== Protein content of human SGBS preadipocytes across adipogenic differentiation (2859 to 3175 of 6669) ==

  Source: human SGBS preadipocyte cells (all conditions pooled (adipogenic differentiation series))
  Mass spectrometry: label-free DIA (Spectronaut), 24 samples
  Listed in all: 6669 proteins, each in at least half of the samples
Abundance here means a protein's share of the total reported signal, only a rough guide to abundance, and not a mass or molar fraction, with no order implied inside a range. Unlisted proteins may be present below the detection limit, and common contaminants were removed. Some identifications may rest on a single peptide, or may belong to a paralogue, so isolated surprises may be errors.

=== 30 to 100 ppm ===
  AASDHPPT L-aminoadipate-semialdehyde dehydrogenase-phosphopantetheinyl transferase [Q9NRN7]
  AASS Alpha-aminoadipic semialdehyde synthase, mitochondrial [Q9UDR5]
  ABAT 4-aminobutyrate aminotransferase, mitochondrial [P80404]
  ACOT8 Acyl-coenzyme A thioesterase 8 [O14734]
  ACOT9 Acyl-coenzyme A thioesterase 9, mitochondrial [Q9Y305]
  ADAM17 Disintegrin and metalloproteinase domain-containing protein 17 [P78536]
  ADAMTS1 A disintegrin and metalloproteinase with thrombospondin motifs 1 [Q9UHI8]
  ADISSP Adipose-secreted signaling protein [Q9GZN8]
  AGA N(4)-(beta-N-acetylglucosaminyl)-L-asparaginase [P20933]
  AIDA Axin interactor, dorsalization-associated protein [Q96BJ3]
  AKAP9 A-kinase anchor protein 9 [Q99996]
  AMACR Alpha-methylacyl-CoA racemase [Q9UHK6]
  AMPH Amphiphysin [P49418]
  ANGPTL4 Angiopoietin-related protein 4 [Q9BY76]
  ANK3 Ankyrin-3 [Q12955]
  ANP32E Acidic leucine-rich nuclear phosphoprotein 32 family member E [Q9BTT0]
  ANXA13 Annexin A13 [P27216]
  AOC2 Amine oxidase [copper-containing] 2 [O75106]
  AP3S1 AP-3 complex subunit sigma-1 [Q92572]
  APOD Apolipoprotein D [P05090]
  ARFIP2 Arfaptin-2 [P53365]
  ARHGAP18 Rho GTPase-activating protein 18 [Q8N392]
  ARHGAP45 Rho GTPase-activating protein 45 [Q92619]
  ARHGEF10 Rho guanine nucleotide exchange factor 10 [O15013]
  ARHGEF6 Rho guanine nucleotide exchange factor 6 [Q15052]
  ARMC8 Armadillo repeat-containing protein 8 [Q8IUR7]
  ASCC2 Activating signal cointegrator 1 complex subunit 2 [Q9H1I8]
  ATF5 Isoform of Q9Y2D1, Cyclic AMP-dependent transcription factor ATF-5 [M0R0D5]
  ATP2C1 Calcium-transporting ATPase type 2C member 1 [P98194]
  ATP6V0A1 V-type proton ATPase 116 kDa subunit a 1 [Q93050]
  ATP6V1H V-type proton ATPase subunit H [Q9UI12]
  ATXN7L3B Ataxin-7-like protein 3B [Q96GX2]
  BBLN Bublin coiled-coil protein [Q9BUW7]
  BCL10 B-cell lymphoma/leukemia 10 [O95999]
  BDH1 D-beta-hydroxybutyrate dehydrogenase, mitochondrial [Q02338]
  BROX BRO1 domain-containing protein BROX [Q5VW32]
  BUD31 Protein BUD31 homolog [P41223]
  C1R Isoform of P00736, Complement subcomponent C1r [A0A3B3ISR2]
  CAPN5 Calpain-5 [O15484]
  CAPNS2 Calpain small subunit 2 [Q96L46]
  CCDC51 Mitochondrial potassium channel [Q96ER9]
  CCZ1B/CCZ1 Vacuolar fusion protein CCZ1 homolog B [P86790]
  CDK16 Cyclin-dependent kinase 16 [Q00536]
  CENPB Major centromere autoantigen B [P07199]
  CERCAM Inactive glycosyltransferase 25 family member 3 [Q5T4B2]
  CES1 Liver carboxylesterase 1 [P23141]
  CHCHD6 MICOS complex subunit MIC25 [Q9BRQ6]
  CHMP4A Charged multivesicular body protein 4a [Q9BY43]
  CHMP6 Charged multivesicular body protein 6 [Q96FZ7]
  CIAO1 Probable cytosolic iron-sulfur protein assembly protein CIAO1 [O76071]
  COG5 Conserved oligomeric Golgi complex subunit 5 [Q9UP83]
  COG6 Conserved oligomeric Golgi complex subunit 6 [Q9Y2V7]
  COG8 Conserved oligomeric Golgi complex subunit 8 [Q96MW5]
  COL16A1 Collagen alpha-1(XVI) chain [Q07092]
  COL18A1 Collagen alpha-1(XVIII) chain [P39060]
  CPD Carboxypeptidase D [O75976]
  CSNK2A2 Casein kinase II subunit alpha' [P19784]
  CSTF1 Cleavage stimulation factor subunit 1 [Q05048]
  CTTNBP2NL CTTNBP2 N-terminal-like protein [Q9P2B4]
  CXCL12 Stromal cell-derived factor 1 [P48061]
  CYP20A1 Cytochrome P450 20A1 [Q6UW02]
  DDX39A ATP-dependent RNA helicase DDX39A [O00148]
  DECR2 Peroxisomal 2,4-dienoyl-CoA reductase [(3E)-enoyl-CoA-producing] [Q9NUI1]
  DENND4C DENN domain-containing protein 4C [Q5VZ89]
  DERA Deoxyribose-phosphate aldolase [Q9Y315]
  DERPC Decreased expression in renal and prostate cancer protein [P0CG12]
  DHRS1 Dehydrogenase/reductase SDR family member 1 [Q96LJ7]
  DHRS4 Dehydrogenase/reductase SDR family member 4 [Q9BTZ2]
  DHX16 Pre-mRNA-splicing factor ATP-dependent RNA helicase DHX16 [O60231]
  DNAJA1 DnaJ homolog subfamily A member 1 [P31689]
  DNAJB12 DnaJ homolog subfamily B member 12 [Q9NXW2]
  DNAJB4 DnaJ homolog subfamily B member 4 [Q9UDY4]
  DNAJB6 DnaJ homolog subfamily B member 6 [O75190]
  DNAJC9 DnaJ homolog subfamily C member 9 [Q8WXX5]
  DOCK5 Dedicator of cytokinesis protein 5 [Q9H7D0]
  DYNLL1 Dynein light chain 1, cytoplasmic [P63167]
  EDIL3 EGF-like repeat and discoidin I-like domain-containing protein 3 [O43854]
  EFL1 Elongation factor-like GTPase 1 [Q7Z2Z2]
  EIF1AX Eukaryotic translation initiation factor 1A, X-chromosomal [P47813]
  EMC3 ER membrane protein complex subunit 3 [Q9P0I2]
  ENPP1 Ectonucleotide pyrophosphatase/phosphodiesterase family member 1 [P22413]
  ENSEMBL:ENSBTAP00000007350 taurus) similar to Complement C4-A precursor
  ENSEMBL:ENSBTAP00000018229 taurus) 54 kDa protein
  ENSG00000284292 Actin-related protein 2/3 complex subunit 1A [A0A1W2PNV4]
  EPN1 Epsin-1 [Q9Y6I3]
  EXOSC6 Exosome complex component MTR3 [Q5RKV6]
  F13A1 Coagulation factor XIII A chain [P00488]
  FADS3 Fatty acid desaturase 3 [Q9Y5Q0]
  FAF1 FAS-associated factor 1 [Q9UNN5]
  FAF2 FAS-associated factor 2 [Q96CS3]
  FBXO4 F-box only protein 4 [Q9UKT5]
  FDX1 Adrenodoxin, mitochondrial [P10109]
  FES Tyrosine-protein kinase Fes/Fps [P07332]
  FHOD1 FH1/FH2 domain-containing protein 1 [Q9Y613]
  FIP1L1 Pre-mRNA 3'-end-processing factor FIP1 [Q6UN15]
  FLII Protein flightless-1 homolog [Q13045]
  FNTA Protein farnesyltransferase/geranylgeranyltransferase type-1 subunit alpha [P49354]
  FUT11 GDP-fucose protein O-fucosyltransferase 4 [Q495W5]
  FUT8 Alpha-(1,6)-fucosyltransferase [Q9BYC5]
  GABARAPL2 Gamma-aminobutyric acid receptor-associated protein-like 2 [P60520]
  GBP2 Guanylate-binding protein 2 [P32456]
  GNL3 Guanine nucleotide-binding protein-like 3 [Q9BVP2]
  GOLPH3 Golgi phosphoprotein 3 [Q9H4A6]
  GPHN Gephyrin [Q9NQX3]
  GUSB Beta-glucuronidase [P08236]
  HDAC6 Protein deacetylase HDAC6 [Q9UBN7]
  HECTD1 E3 ubiquitin-protein ligase HECTD1 [Q9ULT8]
  HIC2 Hypermethylated in cancer 2 protein [Q96JB3]
  HMBS Porphobilinogen deaminase [P08397]
  HMGN4 High mobility group nucleosome-binding domain-containing protein 4 [O00479]
  HNMT Histamine N-methyltransferase [P50135]
  HSPB7 Heat shock protein beta-7 [Q9UBY9]
  IFT25 Intraflagellar transport protein 25 homolog [Q9Y547]
  IPO9 Importin-9 [Q96P70]
  ISLR Immunoglobulin superfamily containing leucine-rich repeat protein [O14498]
  ISOC2 Isochorismatase domain-containing protein 2 [Q96AB3]
  ITFG1 T-cell immunomodulatory protein [Q8TB96]
  ITIH5 Inter-alpha-trypsin inhibitor heavy chain H5 [Q86UX2]
  ITPK1 Inositol-tetrakisphosphate 1-kinase [Q13572]
  KIF1B Kinesin-like protein KIF1B [O60333]
  KIF22 Kinesin-like protein KIF22 [Q14807]
  KPNA2 Importin subunit alpha-1 [P52292]
  KRR1 KRR1 small subunit processome component homolog [Q13601]
  LBR Delta(14)-sterol reductase LBR [Q14739]
  LRRC40 Leucine-rich repeat-containing protein 40 [Q9H9A6]
  LRRC57 Leucine-rich repeat-containing protein 57 [Q8N9N7]
  MAD1L1 Mitotic spindle assembly checkpoint protein MAD1 [Q9Y6D9]
  MAK16 Protein MAK16 homolog [Q9BXY0]
  MAN2A1 Alpha-mannosidase 2 [Q16706]
  MAP2K4 Dual specificity mitogen-activated protein kinase kinase 4 [P45985]
  MAPKAPK2 MAP kinase-activated protein kinase 2 [P49137]
  MAPRE2 Microtubule-associated protein RP/EB family member 2 [Q15555]
  MCRIP1 Mapk-regulated corepressor-interacting protein 1 [C9JLW8]
  MEAK7 MTOR-associated protein MEAK7 [Q6P9B6]
  MFF Mitochondrial fission factor [Q9GZY8]
  MIER1 Mesoderm induction early response protein 1 [Q8N108]
  MIX23 Protein MIX23 [Q4VC31]
  MOB2 MOB kinase activator 2 [Q70IA6]
  MOV10 Helicase MOV-10 [Q9HCE1]
  MOXD1 DBH-like monooxygenase protein 1 [Q6UVY6]
  MRI1 Methylthioribose-1-phosphate isomerase [Q9BV20]
  MRPL16 Large ribosomal subunit protein uL16m [Q9NX20]
  MRPL19 Large ribosomal subunit protein bL19m [P49406]
  MRPL30 Large ribosomal subunit protein uL30m [Q8TCC3]
  MRPL47 Large ribosomal subunit protein uL29m [Q9HD33]
  MRPL9 Large ribosomal subunit protein bL9m [Q9BYD2]
  MRPS11 Small ribosomal subunit protein uS11m [P82912]
  MRPS2 Small ribosomal subunit protein uS2m [Q9Y399]
  MRPS6 Small ribosomal subunit protein bS6m [P82932]
  MTMR2 Phosphatidylinositol-3,5-bisphosphate 3-phosphatase MTMR2 [Q13614]
  MTX3 Metaxin-3 [Q5HYI7]
  MYO1E Unconventional myosin-Ie [Q12965]
  NADK2 NAD kinase 2, mitochondrial [Q4G0N4]
  NCBP2 Nuclear cap-binding protein subunit 2 [P52298]
  NCS1 Neuronal calcium sensor 1 [P62166]
  NDUFA3 NADH dehydrogenase [ubiquinone] 1 alpha subcomplex subunit 3 [O95167]
  NDUFAF4 NADH dehydrogenase [ubiquinone] 1 alpha subcomplex assembly factor 4 [Q9P032]
  NEMF Ribosome quality control complex subunit NEMF [O60524]
  NES Nestin [P48681]
  NFIC Nuclear factor 1 C-type [P08651]
  NFIX Nuclear factor 1 X-type [Q14938]
  NHERF1 Na(+)/H(+) exchange regulatory cofactor NHE-RF1 [O14745]
  NME4 Nucleoside diphosphate kinase, mitochondrial [O00746]
  NOC2L Nucleolar complex protein 2 homolog [Q9Y3T9]
  NT5C 5'(3')-deoxyribonucleotidase, cytosolic type [Q8TCD5]
  NUBPL Iron-sulfur cluster transfer protein NUBPL [Q8TB37]
  NUDCD3 NudC domain-containing protein 3 [Q8IVD9]
  NUDT19 Acyl-coenzyme A diphosphatase NUDT19 [A8MXV4]
  NUDT9 ADP-ribose pyrophosphatase, mitochondrial [Q9BW91]
  NUMA1 Nuclear mitotic apparatus protein 1 [Q14980]
  NUP133 Nuclear pore complex protein Nup133 [Q8WUM0]
  NUP160 Nuclear pore complex protein Nup160 [Q12769]
  NUP85 Nuclear pore complex protein Nup85 [Q9BW27]
  OAS3 2'-5'-oligoadenylate synthase 3 [Q9Y6K5]
  OSBPL8 Oxysterol-binding protein-related protein 8 [Q9BZF1]
  OSTM1 Osteopetrosis-associated transmembrane protein 1 [Q86WC4]
  OTULIN Ubiquitin thioesterase otulin [Q96BN8]
  PAAF1 Proteasomal ATPase-associated factor 1 [Q9BRP4]
  PAPSS1 Bifunctional 3'-phosphoadenosine 5'-phosphosulfate synthase 1 [O43252]
  PDE12 2',5'-phosphodiesterase 12 [Q6L8Q7]
  PDE2A cGMP-dependent 3',5'-cyclic phosphodiesterase [O00408]
  PDE8A High affinity cAMP-specific and IBMX-insensitive 3',5'-cyclic phosphodiesterase 8A [O60658]
  PDLIM2 PDZ and LIM domain protein 2 [Q96JY6]
  PDXDC1 Pyridoxal-dependent decarboxylase domain-containing protein 1 [Q6P996]
  PELP1 Proline-, glutamic acid- and leucine-rich protein 1 [Q8IZL8]
  PEX3 Peroxisomal biogenesis factor 3 [P56589]
  PFDN5 Prefoldin subunit 5 [Q99471]
  PHF5A PHD finger-like domain-containing protein 5A [Q7RTV0]
  PHKA2 Phosphorylase b kinase regulatory subunit alpha, liver isoform [P46019]
  PITHD1 PITH domain-containing protein 1 [Q9GZP4]
  PLA2G15 Lysosomal phospholipase A and acyltransferase [Q8NCC3]
  PLAA Phospholipase A-2-activating protein [Q9Y263]
  PLCG1 1-phosphatidylinositol 4,5-bisphosphate phosphodiesterase gamma-1 [P19174]
  PMM2 Phosphomannomutase 2 [O15305]
  PNPLA6 Patatin-like phospholipase domain-containing protein 6 [Q8IY17]
  POMGNT2 Protein O-linked-mannose beta-1,4-N-acetylglucosaminyltransferase 2 [Q8NAT1]
  PPFIBP1 Liprin-beta-1 [Q86W92]
  PPIF Peptidyl-prolyl cis-trans isomerase F, mitochondrial [P30405]
  PPIG Peptidyl-prolyl cis-trans isomerase G [Q13427]
  PPM1A Protein phosphatase 1A [P35813]
  PPM1F Protein phosphatase 1F [P49593]
  PPP1R14B Protein phosphatase 1 regulatory subunit 14B [Q96C90]
  PRPS1 Ribose-phosphate pyrophosphokinase 1 [P60891]
  PTPRG Receptor-type tyrosine-protein phosphatase gamma [P23470]
  RAB2B Ras-related protein Rab-2B [Q8WUD1]
  RABGAP1 Rab GTPase-activating protein 1 [Q9Y3P9]
  RAD50 DNA repair protein RAD50 [Q92878]
  RALA Ras-related protein Ral-A [P11233]
  RAVER1 Ribonucleoprotein PTB-binding 1 [Q8IY67]
  RBBP7 Histone-binding protein RBBP7 [Q16576]
  RBM28 RNA-binding protein 28 [Q9NW13]
  RBM39 RNA-binding protein 39 [Q14498]
  RDH13 Retinol dehydrogenase 13 [Q8NBN7]
  RFC4 Replication factor C subunit 4 [P35249]
  RFTN1 Raftlin [Q14699]
  RHOT2 Mitochondrial Rho GTPase 2 [Q8IXI1]
  RIGI Antiviral innate immune response receptor RIG-I [O95786]
  RILP Rab-interacting lysosomal protein [Q96NA2]
  RILPL1 RILP-like protein 1 [Q5EBL4]
  RNF123 E3 ubiquitin-protein ligase RNF123 [Q5XPI4]
  RO60 RNA-binding protein RO60 [P10155]
  RPF2 Ribosome production factor 2 homolog [Q9H7B2]
  RPL36A Large ribosomal subunit protein eL42 [P83881]
  RPRD1A Regulation of nuclear pre-mRNA domain-containing protein 1A [Q96P16]
  RPS26/RPS26P11 Small ribosomal subunit protein eS26 [P62854]
  RPS6KA3 Ribosomal protein S6 kinase alpha-3 [P51812]
  RTN4IP1 NAD(P)H oxidoreductase RTN4IP1, mitochondrial [Q8WWV3]
  RUSF1 RUS family member 1 [Q96GQ5]
  RWDD4 RWD domain-containing protein 4 [Q6NW29]
  SAFB Scaffold attachment factor B1 [Q15424]
  SCYL2 SCY1-like protein 2 [Q6P3W7]
  SDF4 45 kDa calcium-binding protein [Q9BRK5]
  SEL1L Protein sel-1 homolog 1 [Q9UBV2]
  SESTD1 SEC14 domain and spectrin repeat-containing protein 1 [Q86VW0]
  SETD3 Actin-histidine N-methyltransferase [Q86TU7]
  SGPP1 Sphingosine-1-phosphate phosphatase 1 [Q9BX95]
  SH3GLB2 Endophilin-B2 [Q9NR46]
  SH3PXD2A SH3 and PX domain-containing protein 2A [Q5TCZ1]
  SH3PXD2B SH3 and PX domain-containing protein 2B [A1X283]
  SIRT2 NAD-dependent protein deacetylase sirtuin-2 [Q8IXJ6]
  SIRT3 NAD-dependent protein deacetylase sirtuin-3, mitochondrial [Q9NTG7]
  SLC12A9 Solute carrier family 12 member 9 [Q9BXP2]
  SLC30A1 Proton-coupled zinc antiporter SLC30A1 [Q9Y6M5]
  SLC35F6 Solute carrier family 35 member F6 [Q8N357]
  SLC38A10 Solute carrier family 38 member 10 [Q9HBR0]
  SLC9A6 Sodium/hydrogen exchanger 6 [Q92581]
  SLIT1 Slit homolog 1 protein [O75093]
  SMAP Small acidic protein [O00193]
  SMARCC2 SWI/SNF complex subunit SMARCC2 [Q8TAQ2]
  SMPD1 Sphingomyelin phosphodiesterase [P17405]
  SNRPD1 Small nuclear ribonucleoprotein Sm D1 [P62314]
  SNTA1 Alpha-1-syntrophin [Q13424]
  SNX27 Sorting nexin-27 [Q96L92]
  SNX7 Sorting nexin-7 [Q9UNH6]
  SON Protein SON [P18583]
  SPECC1L Cytospin-A [Q69YQ0]
  SRA1 Steroid receptor RNA activator 1 [Q9HD15]
  SRSF4 Serine/arginine-rich splicing factor 4 [Q08170]
  STARD7 StAR-related lipid transfer protein 7, mitochondrial [Q9NQZ5]
  STAT2 Signal transducer and activator of transcription 2 [P52630]
  STK10 Serine/threonine-protein kinase 10 [O94804]
  STRN Striatin [O43815]
  STX16 Syntaxin-16 [O14662]
  STXBP5 Syntaxin-binding protein 5 [Q5T5C0]
  SUGP2 SURP and G-patch domain-containing protein 2 [Q8IX01]
  SUPT4H1 Transcription elongation factor SPT4 [P63272]
  TAP1 Antigen peptide transporter 1 [Q03518]
  TAX1BP3 Tax1-binding protein 3 [O14907]
  TBC1D24 TBC1 domain family member 24 [Q9ULP9]
  TBCB Tubulin-folding cofactor B [Q99426]
  TGOLN2 Trans-Golgi network integral membrane protein 2 [O43493]
  THOC2 THO complex subunit 2 [Q8NI27]
  THRAP3 Thyroid hormone receptor-associated protein 3 [Q9Y2W1]
  THSD4 Thrombospondin type-1 domain-containing protein 4 [Q6ZMP0]
  TIMM21 Mitochondrial import inner membrane translocase subunit Tim21 [Q9BVV7]
  TIMM29 Mitochondrial import inner membrane translocase subunit Tim29 [Q9BSF4]
  TIMMDC1 Complex I assembly factor TIMMDC1, mitochondrial [Q9NPL8]
  TKFC Triokinase/FMN cyclase [Q3LXA3]
  TLE1/TLE4 Transducin-like enhancer protein 1 [Q04724]
  TMEM184C Transmembrane protein 184C [Q9NVA4]
  TMEM230 Transmembrane protein 230 [Q96A57]
  TMEM65 Transmembrane protein 65 [Q6PI78]
  TMEM87A Transmembrane protein 87A [Q8NBN3]
  TMLHE Trimethyllysine dioxygenase, mitochondrial [Q9NVH6]
  TOP2B DNA topoisomerase 2-beta [Q02880]
  TOR3A Torsin-3A [Q9H497]
  TPMT Thiopurine S-methyltransferase [P51580]
  TRAM2 Translocating chain-associated membrane protein 2 [Q15035]
  TRAPPC4 Trafficking protein particle complex subunit 4 [Q9Y296]
  TRIM4 E3 ubiquitin-protein ligase TRIM4 [Q9C037]
  TRIM56 E3 ubiquitin-protein ligase TRIM56 [Q9BRZ2]
  TSC2 Tuberin [P49815]
  TSR1 Pre-rRNA-processing protein TSR1 homolog [Q2NL82]
  TTC1 Tetratricopeptide repeat protein 1 [Q99614]
  TTC19 Tetratricopeptide repeat protein 19, mitochondrial [Q6DKK2]
  U2SURP U2 snRNP-associated SURP motif-containing protein [O15042]
  UBE2J1 Ubiquitin-conjugating enzyme E2 J1 [Q9Y385]
  UBL5 Ubiquitin-like protein 5 [Q9BZL1]
  UBXN6 UBX domain-containing protein 6 [Q9BZV1]
  USP15 Ubiquitin carboxyl-terminal hydrolase 15 [Q9Y4E8]
  USP47 Ubiquitin carboxyl-terminal hydrolase 47 [Q96K76]
  UTP4 U3 small nucleolar RNA-associated protein 4 homolog [Q969X6]
  VAMP7 Vesicle-associated membrane protein 7 [P51809]
  VPS11 Vacuolar protein sorting-associated protein 11 homolog [Q9H270]
  VPS13D Intermembrane lipid transfer protein VPS13D [Q5THJ4]
  VPS26B Vacuolar protein sorting-associated protein 26B [Q4G0F5]
  VPS35L VPS35 endosomal protein-sorting factor-like [Q7Z3J2]
  WARS2 Tryptophan--tRNA ligase, mitochondrial [Q9UGM6]
  WASHC5 WASH complex subunit 5 [Q12768]
  XPO4 Exportin-4 [Q9C0E2]
  YAP1 Transcriptional coactivator YAP1 [P46937]
  YIF1A Protein YIF1A [O95070]
  YLPM1 YLP motif-containing protein 1 [P49750]
  ZBTB8OS Protein archease [Q8IWT0]
  ZNF326 DBIRD complex subunit ZNF326 [Q5BKZ1]
  ZNF428 Zinc finger protein 428 [Q96B54]
  ZNRD2 Protein ZNRD2 [O60232]